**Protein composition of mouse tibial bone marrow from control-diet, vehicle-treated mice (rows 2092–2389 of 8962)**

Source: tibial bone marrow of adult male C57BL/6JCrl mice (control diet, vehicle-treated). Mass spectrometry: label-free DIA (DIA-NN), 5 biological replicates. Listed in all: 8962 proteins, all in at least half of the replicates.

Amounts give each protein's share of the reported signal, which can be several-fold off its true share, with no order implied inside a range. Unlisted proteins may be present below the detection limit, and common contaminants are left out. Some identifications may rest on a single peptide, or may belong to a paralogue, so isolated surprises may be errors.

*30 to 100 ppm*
Acad9, Complex I assembly factor ACAD9, mitochondrial
Araf, Serine/threonine-protein kinase A-Raf
Arl8a, ADP-ribosylation factor-like protein 8A
Cmas, N-acylneuraminate cytidylyltransferase
Cpne2, Copine-2
Cyb5b, Cytochrome b5 type B
Dera, Deoxyribose-phosphate aldolase
Flnb, Filamin-B
Flnc, Filamin-C
Fpr2, Formyl peptide receptor 2
Gnaq, Guanine nucleotide-binding protein G(q) subunit alpha
Ighg3, Immunoglobulin heavy constant gamma 3
Mgll, Monoglyceride lipase
Mvp, Major vault protein
Nat2, Arylamine N-acetyltransferase 2
Ncaph, Condensin complex subunit 2
Nsun2, RNA cytosine C(5)-methyltransferase NSUN2
Nup50, Nuclear pore complex protein Nup50
Ogt, UDP-N-acetylglucosamine--peptide N-acetylglucosaminyltransferase 110 kDa subunit
Pik3cg, Phosphatidylinositol 4,5-bisphosphate 3-kinase catalytic subunit gamma isoform
Prpsap1, Phosphoribosyl pyrophosphate synthetase-associated protein 1
Ptpn1, Tyrosine-protein phosphatase non-receptor type 1
Rad21, Double-strand-break repair protein rad21 homolog
Skic8, Superkiller complex protein 8
Slc25a21, Mitochondrial 2-oxodicarboxylate carrier
Slc28a2, Sodium/nucleoside cotransporter 2
Sort1, Sortilin
Spen, Spen family transcription repressor
Tap1, Antigen peptide transporter 1
Tomm34, Mitochondrial import receptor subunit TOM34
Wbp2, WW domain-binding protein 2
Wdr77, Methylosome protein WDR77

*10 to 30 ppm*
2310022A10Rik, RIKEN cDNA 2310022A10 gene
Acap2, Arf-GAP with coiled-coil, ANK repeat and PH domain-containing protein 2
Acat2, Acetyl-CoA acetyltransferase, cytosolic
Acsl4, Long-chain-fatty-acid--CoA ligase 4
Actg2, Actin, gamma-enteric smooth muscle
Agps, Alkyldihydroxyacetonephosphate synthase, peroxisomal
Akr7a2, Aflatoxin B1 aldehyde reductase member 2
Aldh3a2, Aldehyde dehydrogenase family 3 member A2
Aldh4a1, Delta-1-pyrroline-5-carboxylate dehydrogenase, mitochondrial
Aldh6a1, Methylmalonate-semialdehyde/malonate-semialdehyde dehydrogenase [acylating], mitochondrial
Amdhd2, N-acetylglucosamine-6-phosphate deacetylase
Ampd2, AMP deaminase 2
Ampd3, AMP deaminase 3
Ankrd44, Serine/threonine-protein phosphatase 6 regulatory ankyrin repeat subunit B
Ap3d1, AP-3 complex subunit delta-1
Apaf1, Apoptotic protease-activating factor 1
Apon, Apolipoprotein N
Apool, MICOS complex subunit Mic27
Arfgef1, Brefeldin A-inhibited guanine nucleotide-exchange protein 1
Arhgap25, Rho GTPase-activating protein 25
Arl1, ADP-ribosylation factor-like protein 1
Arl6ip1, ADP-ribosylation factor-like protein 6-interacting protein 1
Asl, Argininosuccinate lyase
Atad3a, ATPase family AAA domain-containing protein 3A
Atp5mc2, ATP synthase F(0) complex subunit C2, mitochondrial
Atp8a1, Phospholipid-transporting ATPase
Atxn10, Ataxin-10
B4galnt1, Beta-1,4 N-acetylgalactosaminyltransferase 1
Bcl7a, B-cell CLL/lymphoma 7 protein family member A
Brk1, Protein BRICK1
Btrc, F-box/WD repeat-containing protein 1A
C4b, Complement C4-B
C5ar1, C5a anaphylatoxin chemotactic receptor 1
Cald1, Caldesmon 1
Casp1, Caspase-1
Cavin1, Caveolae-associated protein 1
Cbl, E3 ubiquitin-protein ligase CBL
Ccdc134, Coiled-coil domain-containing protein 134
Cd48, CD48 antigen
Cdk11b, Cyclin-dependent kinase 11B
Cebpe, CCAAT/enhancer-binding protein epsilon
Cfl2, Cofilin-2
Chd8, Chromodomain-helicase-DNA-binding protein 8
Cherp, Calcium homeostasis endoplasmic reticulum protein
Ciapin1, Anamorsin
Cit, Citron Rho-interacting kinase
Clk3, Dual specificity protein kinase CLK3
Cog6, Conserved oligomeric Golgi complex subunit 6
Col6a2, Collagen alpha-2(VI) chain
Colgalt1, Procollagen galactosyltransferase 1
Cops4, COP9 signalosome complex subunit 4
Cops8, COP9 signalosome complex subunit 8
Copz1, Coatomer subunit zeta-1
Cox7a2, Cytochrome c oxidase subunit 7A2, mitochondrial
Cpsf7, Cleavage and polyadenylation specificity factor subunit 7
Crlf3, Cytokine receptor-like factor 3
Cryzl1, Quinone oxidoreductase-like protein 1
Cstf3, Cleavage stimulation factor subunit 3
Ctif, CBP80/20-dependent translation initiation factor
Ctla2a, Protein CTLA-2-alpha
Ctps1, CTP synthase 1
Cul2, Cullin-2
Cul5, Cullin-5
Cygb, Cytoglobin
Dcaf1, DDB1- and CUL4-associated factor 1
Ddah2, Putative hydrolase DDAH2
Ddi2, Protein DDI1 homolog 2
Ddx42, ATP-dependent RNA helicase DDX42
Ddx46, Probable ATP-dependent RNA helicase DDX46
Dnajc7, DnaJ homolog subfamily C member 7
Dock11, Dedicator of cytokinesis protein 11
Dock5, Dedicator of cytokinesis protein 5
Dok3, Docking protein 3
Drap1, Dr1-associated corepressor
Eci2, Enoyl-CoA delta isomerase 2
Edc4, Enhancer of mRNA-decapping protein 4
Edf1, Endothelial differentiation-related factor 1
Eef1a2, Elongation factor 1-alpha 2
Ehbp1l1, EH domain binding protein 1-like 1
Eif4a2, Eukaryotic initiation factor 4A-II
Emc8, ER membrane protein complex subunit 8
Enpp4, Bis(5'-adenosyl)-triphosphatase enpp4
Entpd1, Ectonucleoside triphosphate diphosphohydrolase 1
Erlin2, Erlin-2
Ermp1, Endoplasmic reticulum metallopeptidase 1
Etfdh, Electron transfer flavoprotein-ubiquinone oxidoreductase, mitochondrial
Etv6, Transcription factor ETV6
Evi2b, Protein EVI2B
Exosc10, Exosome complex component 10
FAM120A, Constitutive coactivator of PPAR-gamma-like protein 1
Fanci, Fanconi anemia group I protein homolog
Fetub, Fetuin-B
Fip1l1, Pre-mRNA 3'-end-processing factor FIP1
Fkbp8, Peptidyl-prolyl cis-trans isomerase FKBP8
Flot1, Flotillin-1
Fxn, Frataxin, mitochondrial
Galk2, N-acetylgalactosamine kinase
Gapvd1, GTPase-activating protein and VPS9 domain-containing protein 1
Ggt5, Glutathione hydrolase 5 proenzyme
Gmppb, Mannose-1-phosphate guanylyltransferase catalytic subunit beta
Grpel1, GrpE protein homolog 1, mitochondrial
Grwd1, Glutamate-rich WD repeat-containing protein 1
Gstt2, Glutathione S-transferase theta-2
Gtf2i, General transcription factor II I
Habp2, Factor VII-activating protease
Hbb-bh1, Hemoglobin subunit beta-H1
Hectd1, E3 ubiquitin-protein ligase
Hgs, Hepatocyte growth factor-regulated tyrosine kinase substrate
Hibadh, 3-hydroxyisobutyrate dehydrogenase, mitochondrial
Hmgcl, Hydroxymethylglutaryl-CoA lyase, mitochondrial
Hpgds, Hematopoietic prostaglandin D synthase
Hpse, Heparanase
Ifi211, Interferon-activable protein 211
Ifih1, Interferon-induced helicase C domain-containing protein 1
Ighg2c, Immunoglobulin heavy constant gamma 2C
Ik, Protein Red
Ilkap, Integrin-linked kinase-associated serine/threonine phosphatase 2C
Impa2, Inositol monophosphatase 2
Ints7, Integrator complex subunit 7
Ipo9, Importin-9
Iqsec1, IQ motif and Sec7 domain 1
Itga2, Integrin alpha-2
Itih2, Inter-alpha-trypsin inhibitor heavy chain H2
Jpt2, Jupiter microtubule associated homolog 2
Kcnab2, Voltage-gated potassium channel subunit beta-2
Kiaa0319l, Dyslexia-associated protein KIAA0319-like protein
Kpna6, Importin subunit alpha-7
Lamtor4, Ragulator complex protein LAMTOR4
Lcmt1, Leucine carboxyl methyltransferase 1
Letm1, Mitochondrial proton/calcium exchanger protein
Limd2, LIM domain-containing protein 2
Lrch4, Leucine-rich repeat and calponin homology domain-containing protein 4
Lrpap1, Alpha-2-macroglobulin receptor-associated protein
Map1lc3b, Microtubule-associated protein 1 light chain 3 beta
Mbd4, Methyl-CpG-binding domain protein 4
Mfsd10, Major facilitator superfamily domain-containing protein 10
Mical1, [F-actin]-monooxygenase MICAL1
Mpc1, Mitochondrial pyruvate carrier 1
Msh6, DNA mismatch repair protein Msh6
Mtap, S-methyl-5'-thioadenosine phosphorylase
Mtdh, Protein LYRIC
Naa10, N-alpha-acetyltransferase 10
Naa40, N-alpha-acetyltransferase 40
Nadk, NAD kinase
Naglu, Alpha-N-acetylglucosaminidase
Naxd, ATP-dependent (S)-NAD(P)H-hydrate dehydratase
Nbas, Neuroblastoma amplified sequence
Ncbp1, Nuclear cap-binding protein subunit 1
Ndrg2, Protein NDRG2
Ndufb9, NADH dehydrogenase [ubiquinone] 1 beta subcomplex subunit 9
Ndufs4, NADH dehydrogenase [ubiquinone] iron-sulfur protein 4, mitochondrial
Nhsl2, NHS-like protein 2
Nomo1, BOS complex subunit NOMO1
Nqo1, NAD(P)H dehydrogenase [quinone] 1
Nucb2, Nucleobindin-2
Nudcd3, NudC domain-containing protein 3
Nup155, Nuclear pore complex protein Nup155
Ociad1, OCIA domain-containing protein 1
Osbpl8, Oxysterol-binding protein-related protein 8
P10404, MLV-related proviral Env polyprotein
Pcca, Propionyl-CoA carboxylase alpha chain, mitochondrial
Pfdn4, Prefoldin subunit 4
Pgrmc2, Membrane-associated progesterone receptor component 2
Phf6, PHD finger protein 6
Phpt1, 14 kDa phosphohistidine phosphatase
Pi4ka, Phosphatidylinositol 4-kinase alpha
Pigt, GPI-anchor transamidase component PIGT
Pin4, Peptidyl-prolyl cis-trans isomerase NIMA-interacting 4
Pkn2, Serine/threonine-protein kinase N2
Plaa, Phospholipase A-2-activating protein
Plbd2, Putative phospholipase B-like 2
Pls3, Plastin-3
Pold1, DNA polymerase delta catalytic subunit
Polr2c, DNA-directed RNA polymerase II subunit RPB3
Ppfia1, Ppfia1 protein
Ppie, Peptidyl-prolyl cis-trans isomerase E
Ppp1r18, Phostensin
Ppp2r2a, Serine/threonine-protein phosphatase 2A 55 kDa regulatory subunit B alpha isoform
Ppp3r1, Calcineurin subunit B type 1
Pram1, PML-RARA-regulated adapter molecule 1
Prkar2b, cAMP-dependent protein kinase type II-beta regulatory subunit
Prpf3, U4/U6 small nuclear ribonucleoprotein Prp3
Prpf38b, Pre-mRNA-splicing factor 38B
Prrc1, Protein PRRC1
Prrc2c, Protein PRRC2C
Psph, Phosphoserine phosphatase
Ptgr2, Prostaglandin reductase 2
Ptk2b, non-specific protein-tyrosine kinase
Ptms, Parathymosin
Ptpn11, Tyrosine-protein phosphatase non-receptor type 11
Ptpn12, Tyrosine-protein phosphatase non-receptor type 12
Pycr3, Pyrroline-5-carboxylate reductase 3
QNG1, Queuosine 5'-phosphate N-glycosylase/hydrolase
Rab22a, Ras-related protein Rab-22A
Rab5b, Ras-related protein Rab-5B
Rad50, RAD50 double strand break repair protein
Ranbp3, RAN binding protein 3
Rap2c, Ras-related protein Rap-2c
Rasa3, Ras GTPase-activating protein 3
Rasa4, Ras GTPase-activating protein 4
Raver1, Ribonucleoprotein PTB-binding 1
Rbm25, RNA-binding protein 25
Rcsd1, CapZ-interacting protein
Rer1, Protein RER1
Rfc3, Replication factor C subunit 3
Rida, 2-iminobutanoate/2-iminopropanoate deaminase
Rigi, Antiviral innate immune response receptor RIG-I
Rnaseh2b, Ribonuclease H2 subunit B
Rnf123, E3 ubiquitin-protein ligase RNF123
Rpp30, Ribonuclease P protein subunit p30
Rps6ka3, Ribosomal protein S6 kinase alpha-3
Rragc, Ras-related GTP-binding protein C
RtcA, RNA 3'-terminal phosphate cyclase
Scaf1, Splicing factor, arginine/serine-rich 19
Scarb2, Lysosome membrane protein 2
Sdf2l1, Stromal cell-derived factor 2-like protein 1
Sec14l2, SEC14-like protein 2
Sec23b, Protein transport protein Sec23B
Sec23ip, Sec23 interacting protein
Sec24c, SEC24 homolog C, COPII coat complex component
Septin1, Septin-1
Sh3bp1, SH3 domain-binding protein 1
Sh3kbp1, SH3 domain-containing kinase-binding protein 1
Shmt1, Serine hydroxymethyltransferase, cytosolic
Slc25a20, Mitochondrial carnitine/acylcarnitine carrier protein
Slc25a37, Mitoferrin-1
Slc43a1, Solute carrier family 43, member 1
Slc44a2, Choline transporter-like protein 2
Smap1, Stromal membrane-associated protein 1
Sting1, Stimulator of interferon genes protein
Stk38, Serine/threonine-protein kinase 38
Surf6, Surfeit locus protein 6
Tap2, Antigen peptide transporter 2
Thoc1, THO complex subunit 1
Thoc2, THO complex subunit 2
Tia1, Cytotoxic granule associated RNA binding protein TIA1
Timm50, Mitochondrial import inner membrane translocase subunit TIM50
Tinagl1, Tubulointerstitial nephritis antigen-like
Tiprl, TIP41-like protein
Tm9sf3, Transmembrane 9 superfamily member 3
Tmem9, Proton-transporting V-type ATPase complex assembly regulator TMEM9
Tram1, Translocating chain-associated membrane protein 1
Trip12, E3 ubiquitin-protein ligase TRIP12
Trip13, Pachytene checkpoint protein 2 homolog
Trrap, Transformation/transcription domain-associated protein
Tsfm, Elongation factor Ts, mitochondrial
Tsg101, Tumor susceptibility gene 101 protein
Tsnax, Translin-associated protein X
Tubal3, Tubulin alpha chain-like 3
Tubg1, Tubulin gamma-1 chain
Ube2r2, Ubiquitin-conjugating enzyme E2 R2
Ube2v1, Ubiquitin-conjugating enzyme E2 variant 1
Ube2z, Ubiquitin-conjugating enzyme E2 Z
Ube4a, Ubiquitin conjugation factor E4
Ubl5, Ubiquitin-like protein 5
Ublcp1, Ubiquitin-like domain-containing CTD phosphatase 1
Ubr4, E3 ubiquitin-protein ligase UBR4
Uhrf1, E3 ubiquitin-protein ligase UHRF1
Unc119, Protein unc-119 homolog A
Usp39, Ubiquitin carboxyl-terminal hydrolase 39
Usp4, Ubiquitin carboxyl-terminal hydrolase 4
Vamp5, Vesicle-associated membrane protein 5
Wbp11, WW domain-binding protein 11
Wdr82, WD repeat-containing protein 82
Ythdf2, YTH domain-containing family protein 2
Zfr, Zinc finger RNA-binding protein